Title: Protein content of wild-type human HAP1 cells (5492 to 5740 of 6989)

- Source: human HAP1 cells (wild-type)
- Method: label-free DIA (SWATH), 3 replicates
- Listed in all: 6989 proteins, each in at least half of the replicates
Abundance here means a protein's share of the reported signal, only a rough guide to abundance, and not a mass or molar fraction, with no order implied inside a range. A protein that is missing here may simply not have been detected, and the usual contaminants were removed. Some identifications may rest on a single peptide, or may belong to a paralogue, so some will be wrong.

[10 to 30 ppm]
Uncharacterized protein (A0A0G2JKW9); Tyrosine-protein kinase ABL2 (ABL2) [P42684]; Acyl-CoA dehydrogenase family member 10 (ACAD10) [Q6JQN1]; Acyl-CoA dehydrogenase family member 11 (ACAD11) [Q709F0]; Acyl-coenzyme A thioesterase 8 (ACOT8) [O14734]; Probable inactive tRNA-specific adenosine deaminase-like protein 3 (ADAT3) [Q96EY9]; A-kinase anchor protein 10, mitochondrial (AKAP10) [O43572]; AKT-interacting protein (AKTIP) [Q9H8T0]; Retinal dehydrogenase 2 (ALDH1A2) [O94788].
Alpha-ketoglutarate-dependent dioxygenase alkB homolog 3 (ALKBH3) [Q96Q83]; Alpha-ketoglutarate-dependent dioxygenase alkB homolog 7, mitochondrial (ALKBH7) [Q9BT30]; Centrosome-associated protein ALMS1 (ALMS1) [Q8TCU4]; S-adenosylmethionine decarboxylase proenzyme (AMD1) [P17707]; Anaphase-promoting complex subunit 16 (ANAPC16) [Q96DE5]; Ankyrin repeat domain-containing protein 10 (ANKRD10) [Q9NXR5]; Ankyrin repeat domain-containing protein 11 (ANKRD11) [Q6UB99]; AP-4 complex subunit epsilon-1 (AP4E1) [Q9UPM8]; AP-5 complex subunit beta-1 (AP5B1) [Q2VPB7].
AP-5 complex subunit mu-1 (AP5M1) [Q9H0R1]; DNA-(apurinic or apyrimidinic site) endonuclease 2 (APEX2) [Q9UBZ4]; Rho GTPase-activating protein 10 (ARHGAP10) [A1A4S6]; Putative Polycomb group protein ASXL2 (ASXL2) [Q76L83]; Phospholipid-transporting ATPase IA (ATP8A1) [Q9Y2Q0]; Beta-1,3-galactosyltransferase 6 (B3GALT6) [Q96L58]; Apoptosis regulator Bcl-2 (BCL2) [P10415]; Bridging integrator 3 (BIN3) [Q9NQY0]; Butyrophilin subfamily 2 member A1 (BTN2A1) [Q7KYR7].
C2 calcium-dependent domain-containing protein 4C (C2CD4C) [Q8TF44]; Mitochondrial protein C2orf69 (C2orf69) [Q8N8R5]; Calcium/calmodulin-dependent protein kinase kinase 2 (CAMKK2) [Q96RR4]; Calpain-5 (CAPN5) [O15484]; Coiled-coil domain-containing protein 117 (CCDC117) [Q8IWD4]; Centriolar coiled-coil protein of 110 kDa (CCP110) [O43303]; CD109 antigen (CD109) [Q6YHK3]; Lymphocyte function-associated antigen 3 (CD58) [P19256]; CD63 antigen (CD63) [P08962].
CD99 antigen-like protein 2 (CD99L2) [Q8TCZ2]; Sororin (CDCA5) [Q96FF9]; Centromere protein I (CENPI) [Q92674]; Centromere protein Q (CENPQ) [Q7L2Z9]; Centromere protein T (CENPT) [Q96BT3]; Cyclic GMP-AMP synthase (CGAS) [Q8N884]; Cytosolic iron-sulfur assembly component 3 (CIAO3) [Q9H6Q4]; CBY1-interacting BAR domain-containing protein 1 (CIBAR1) [A1XBS5]; Cytoskeleton-associated protein 2-like (CKAP2L) [Q8IYA6].
Claudin-3 (CLDN3) [O15551]; CAP-Gly domain-containing linker protein 2 (CLIP2) [Q9UDT6]; CKLF-like MARVEL transmembrane domain-containing protein 6 (CMTM6) [Q9NX76]; Protein canopy homolog 4 (CNPY4) [Q8N129]; Contactin-associated protein 1 (CNTNAP1) [P78357]; Collagen alpha-1(II) chain (COL2A1) [P02458]; Carnitine O-acetyltransferase (CRAT) [P43155]; Ketimine reductase mu-crystallin (CRYM) [Q14894]; Cystatin-C (CST3) [P01034].
Carboxy-terminal domain RNA polymerase II polypeptide A small phosphatase 1 (CTDSP1) [Q9GZU7]; Cullin-7 (CUL7) [Q14999]; DDB1- and CUL4-associated factor 11 (DCAF11) [Q8TEB1]; DDB1- and CUL4-associated factor 6 (DCAF6) [Q58WW2]; mRNA-decapping enzyme 1B (DCP1B) [Q8IZD4]; Diacylglycerol kinase zeta (DGKZ) [Q13574]; Probable ATP-dependent RNA helicase DHX34 (DHX34) [Q14147]; DNA damage-regulated autophagy modulator protein 2 (DRAM2) [Q6UX65]; Dystrobrevin beta (DTNB) [O60941].
Dysbindin (DTNBP1) [Q96EV8]; RNA polymerase II elongation factor ELL (ELL) [P55199]; Elongator complex protein 6 (ELP6) [Q0PNE2]; Echinoderm microtubule-associated protein-like 1 (EML1) [O00423]; Epidermal growth factor receptor kinase substrate 8 (EPS8) [Q12929]; Steroid hormone receptor ERR1 (ESRRA) [P11474]; Ecotropic viral integration site 5 protein homolog (EVI5) [O60447]; Exostosin-like 3 (EXTL3) [O43909]; Fibrillin-2 (FBN2) [P35556].
F-box only protein 11 (FBXO11) [Q86XK2]; F-box/SPRY domain-containing protein 1 (FBXO45) [P0C2W1]; FK506-binding protein 15 (FKBP15) [Q5T1M5]; Protein FRA10AC1 (FRA10AC1) [Q70Z53]; GRB2-associated-binding protein 2 (GAB2) [Q9UQC2]; Golgi-associated kinase 1B (GASK1B) [Q6UWH4]; ADP-ribosylation factor-binding protein GGA3 (GGA3) [Q9NZ52]; Geranylgeranyl pyrophosphate synthase (GGPS1) [O95749]; ARF GTPase-activating protein GIT2 (GIT2) [Q14161].
D-glucuronyl C5-epimerase (GLCE) [O94923]; Zinc finger protein GLI2 (GLI2) [P10070]; Glycerol-3-phosphate acyltransferase 4 (GPAT4) [Q86UL3]; Glutathione S-transferase C-terminal domain-containing protein (GSTCD) [Q8NEC7]; GTP-binding protein 2 (GTPBP2) [Q9BX10]; Glycogenin-2 (GYG2) [O15488]; Histone deacetylase 9 (HDAC9) [Q9UKV0]; HEAT repeat-containing protein 6 (HEATR6) [Q6AI08]; Hepatocyte growth factor activator serine protease (HGFAC) [Q04756].
HIG1 domain family member 2A, mitochondrial (HIGD2A) [Q9BW72]; Homeobox protein Hox-A13 (HOXA13) [P31271]; 15-hydroxyprostaglandin dehydrogenase [NAD(+)] (HPGD) [P15428]; BLOC-2 complex member HPS6 (HPS6) [Q86YV9]; Protein-S-isoprenylcysteine O-methyltransferase (ICMT) [O60725]; Intraflagellar transport protein 81 homolog (IFT81) [Q8WYA0]; Inositol monophosphatase 2 (IMPA2) [O14732]; Alpha-internexin (INA) [Q16352]; INO80 complex subunit C (INO80C) [Q6PI98].
Importin-13 (IPO13) [O94829]; Histone acetyltransferase KAT5 (KAT5) [Q92993]; Histone acetyltransferase KAT6A (KAT6A) [Q92794]; Kelch repeat and BTB domain-containing protein 2 (KBTBD2) [Q8IY47]; Protein KHNYN (KHNYN) [O15037]; Kelch domain-containing protein 2 (KLHDC2) [Q9Y2U9]; Kelch domain-containing protein 3 (KLHDC3) [Q9BQ90]; Histone-lysine N-methyltransferase KMT5C (KMT5C) [Q86Y97]; Lipid droplet assembly factor 1 (LDAF1) [Q96B96].
Low-density lipoprotein receptor (LDLR) [P01130]; Galectin-8 (LGALS8) [O00214]; Protein lin-28 homolog A (LIN28A) [Q9H9Z2]; Protein lin-9 homolog (LIN9) [Q5TKA1]; Lysosomal cobalamin transport escort protein LMBD1 (LMBRD1) [Q9NUN5]; Lysophosphatidylcholine acyltransferase 2 (LPCAT2) [Q7L5N7]; Phosphatidate phosphatase LPIN3 (LPIN3) [Q9BQK8]; Melanoma-associated antigen E1 (MAGEE1) [Q9HCI5]; Mitogen-activated protein kinase kinase kinase 5 (MAP3K5) [Q99683].
Mitogen-activated protein kinase kinase kinase 7 (MAP3K7) [O43318]; Microtubule-associated serine/threonine-protein kinase 2 (MAST2) [Q6P0Q8]; Methylcrotonoyl-CoA carboxylase subunit alpha, mitochondrial (MCCC1) [Q96RQ3]; Calcium uniporter regulatory subunit MCUb, mitochondrial (MCUB) [Q9NWR8]; Myocyte-specific enhancer factor 2C (MEF2C) [Q06413]; Myocyte-specific enhancer factor 2D (MEF2D) [Q14814]; Protein N-lysine methyltransferase METTL21A (METTL21A) [Q8WXB1]; Lysosomal dipeptide transporter MFSD1 (MFSD1) [Q9H3U5]; Motor neuron and pancreas homeobox protein 1 (MNX1) [P50219].
Maestro heat-like repeat-containing protein family member 1 (MROH1) [Q8NDA8]; Large ribosomal subunit protein mL41 (MRPL41) [Q8IXM3]; Small ribosomal subunit protein uS15m (MRPS15) [P82914]; Small ribosomal subunit protein mS40 (MRPS18B) [Q9Y676]; Magnesium transporter MRS2 homolog, mitochondrial (MRS2) [Q9HD23]; Myocardin-related transcription factor A (MRTFA) [Q969V6]; Cytochrome b (MT-CYB) [P00156]; Mitochondrial amidoxime-reducing component 1 (MTARC1) [Q5VT66]; Microtubule cross-linking factor 1 (MTCL1) [Q9Y4B5].
Myotubularin-related protein 10 (MTMR10) [Q9NXD2]; E3 ubiquitin-protein ligase MYCBP2 (MYCBP2) [O75592]; Unconventional myosin-Vb (MYO5B) [Q9ULV0]; NEDD4-binding protein 2 (N4BP2) [Q86UW6]; Neurobeachin-like protein 2 (NBEAL2) [Q6ZNJ1]; Putative uncharacterized protein NEXN-AS1 (NEXN-AS1) [Q8NBZ9]; Nuclear factor related to kappa-B-binding protein (NFRKB) [Q6P4R8]; Glycylpeptide N-tetradecanoyltransferase 2 (NMT2) [O60551]; BOS complex subunit NOMO2 (NOMO2) [Q5JPE7].
Nuclear receptor subfamily 2 group C member 2 (NR2C2) [P49116]; Nuclear exosome regulator NRDE2 (NRDE2) [Q9H7Z3]; E3 SUMO-protein ligase NSE2 (NSMCE2) [Q96MF7]; Nucleobindin-1 (NUCB1) [Q02818]; Protein Mis18-beta (OIP5) [O43482]; Proton-activated chloride channel (PACC1) [Q9H813]; Pantothenate kinase 3 (PANK3) [Q9H999]; Pre-B-cell leukemia transcription factor 1 (PBX1) [P40424]; Protocadherin-18 (PCDH18) [Q9HCL0].
PDZ and LIM domain protein 2 (PDLIM2) [Q96JY6]; Peroxisomal ATPase PEX1 (PEX1) [O43933]; Peroxisomal membrane protein 11B (PEX11B) [O96011]; Peroxisomal ATPase PEX6 (PEX6) [Q13608]; PHD finger protein 10 (PHF10) [Q8WUB8]; PHD finger protein 23 (PHF23) [Q9BUL5]; Phosphorylase b kinase regulatory subunit alpha, liver isoform (PHKA2) [P46019]; Pleckstrin homology-like domain family B member 1 (PHLDB1) [Q86UU1]; GPI ethanolamine phosphate transferase 2, catalytic subunit (PIGG) [Q5H8A4].
Phosphatidylinositol N-acetylglucosaminyltransferase subunit H (PIGH) [Q14442]; Phosphoinositide 3-kinase adapter protein 1 (PIK3AP1) [Q6ZUJ8]; Phosphatidylinositol 3-kinase regulatory subunit beta (PIK3R2) [O00459]; 1-phosphatidylinositol 3-phosphate 5-kinase (PIKFYVE) [Q9Y2I7]; Podocalyxin-like protein 2 (PODXL2) [Q9NZ53]; Prolargin (PRELP) [P51888]; cAMP-dependent protein kinase type II-beta regulatory subunit (PRKAR2B) [P31323]; Serine/threonine-protein kinase D3 (PRKD3) [O94806]; Protein PRR14L (PRR14L) [Q5THK1].
Phosphatidylinositol 3,4,5-trisphosphate 3-phosphatase and dual-specificity protein phosphatase PTEN (PTEN) [P60484]; Receptor-type tyrosine-protein phosphatase alpha (PTPRA) [P18433]; Peroxisomal membrane protein 2 (PXMP2) [Q9NR77]; Rab11 family-interacting protein 5 (RAB11FIP5) [Q9BXF6]; Ras-related protein Rab-22A (RAB22A) [Q9UL26]; Rab GTPase-binding effector protein 2 (RABEP2) [Q9H5N1]; DNA repair and recombination protein RAD54-like (RAD54L) [Q92698]; Ral GTPase-activating protein subunit alpha-1 (RALGAPA1) [Q6GYQ0]; Ras GTPase-activating protein nGAP (RASAL2) [Q9UJF2].
Receptor expression-enhancing protein 2 (REEP2) [Q9BRK0]; N-acylglucosamine 2-epimerase (RENBP) [P51606]; Rapamycin-insensitive companion of mTOR (RICTOR) [Q6R327]; E3 ubiquitin-protein ligase RLIM (RLIM) [Q9NVW2]; Ribonuclease H1 (RNASEH1) [O60930]; RING finger protein 141 (RNF141) [Q8WVD5]; Roundabout homolog 1 (ROBO1) [Q9Y6N7]; Protein S100-A11 (S100A11) [P31949]; Protein Smaug homolog 1 (SAMD4A) [Q9UPU9].
SAM and SH3 domain-containing protein 1 (SASH1) [O94885]; O-phosphoseryl-tRNA(Sec) selenium transferase (SEPSECS) [Q9HD40]; Pigment epithelium-derived factor (SERPINF1) [P36955]; N-sulphoglucosamine sulphohydrolase (SGSH) [P51688]; Small G protein signaling modulator 3 (SGSM3) [Q96HU1]; Protein SHQ1 homolog (SHQ1) [Q6PI26]; Sialate O-acetylesterase (SIAE) [Q9HAT2]; Paired amphipathic helix protein Sin3b (SIN3B) [O75182]; Solute carrier family 12 member 7 (SLC12A7) [Q9Y666].
Solute carrier family 12 member 9 (SLC12A9) [Q9BXP2]; Solute carrier family 15 member 4 (SLC15A4) [Q8N697]; Sulfate transporter (SLC26A2) [P50443]; Solute carrier family 35 member E1 (SLC35E1) [Q96K37]; Zinc transporter ZIP1 (SLC39A1) [Q9NY26]; SWI/SNF-related matrix-associated actin-dependent regulator of chromatin subfamily D member 3 (SMARCD3) [Q6STE5]; Smad nuclear-interacting protein 1 (SNIP1) [Q8TAD8]; Sorting nexin-30 (SNX30) [Q5VWJ9]; Sorting nexin-8 (SNX8) [Q9Y5X2].
Suppressor of cytokine signaling 2 (SOCS2) [O14508]; Son of sevenless homolog 1 (SOS1) [Q07889]; Transcription factor SOX-21 (SOX21) [Q9Y651]; Polyprenal reductase (SRD5A3) [Q9H8P0]; Signal transducer and activator of transcription 2 (STAT2) [P52630]; Syntaxin-1B (STX1B) [P61266]; Syntaxin-2 (STX2) [P32856]; TAF5-like RNA polymerase II p300/CBP-associated factor-associated factor 65 kDa subunit 5L (TAF5L) [O75529]; Serine/threonine-protein kinase TAO2 (TAOK2) [Q9UL54].
Antigen peptide transporter 2 (TAP2) [Q03519]; TBC1 domain family member 1 (TBC1D1) [Q86TI0]; TBC1 domain family member 22A (TBC1D22A) [Q8WUA7]; Tudor and KH domain-containing protein (TDRKH) [Q9Y2W6]; Alpha-tectorin (TECTA) [O75443]; Thiamine-triphosphatase (THTPA) [Q9BU02]; Tight junction-associated protein 1 (TJAP1) [Q5JTD0]; Transmembrane 9 superfamily member 1 (TM9SF1) [O15321]; Protein TMED8 (TMED8) [Q6PL24].
Transmembrane protein 179B (TMEM179B) [Q7Z7N9]; Tumor necrosis factor alpha-induced protein 8 (TNFAIP8) [O95379]; E3 ubiquitin-protein ligase TRIM71 (TRIM71) [Q2Q1W2]; Short transient receptor potential channel 4-associated protein (TRPC4AP) [Q8TEL6]; TSC22 domain family protein 2 (TSC22D2) [O75157]; Tetratricopeptide repeat protein 21B (TTC21B) [Q7Z4L5]; Tubulin epsilon chain (TUBE1) [Q9UJT0]; Terminal uridylyltransferase 7 (TUT7) [Q5VYS8]; Ubiquitin-conjugating enzyme E2 E3 (UBE2E3) [Q969T4].
Uracil phosphoribosyltransferase homolog (UPRT) [Q96BW1]; Ubiquinol-cytochrome-c reductase complex assembly factor 3 (UQCC3) [Q6UW78]; Ubiquinol-cytochrome c reductase complex assembly factor 5 (UQCC5) [Q8WVI0]; Upstream stimulatory factor 1 (USF1) [P22415]; Vang-like protein 1 (VANGL1) [Q8TAA9]; Vacuolar protein sorting-associated protein 28 homolog (VPS28) [Q9UK41]; Vacuolar protein sorting-associated protein 41 homolog (VPS41) [P49754]; WD repeat and FYVE domain-containing protein 3 (WDFY3) [Q8IZQ1]; Protein YIPF5 (YIPF5) [Q969M3].
Palmitoyltransferase ZDHHC3 (ZDHHC3) [Q9NYG2]; AN1-type zinc finger protein 5 (ZFAND5) [O76080]; Zinc finger FYVE domain-containing protein 1 (ZFYVE1) [Q9HBF4]; Zinc finger protein 143 (ZNF143) [P52747]; Zinc finger protein 24 (ZNF24) [P17028]; Zinc finger protein 385A (ZNF385A) [Q96PM9].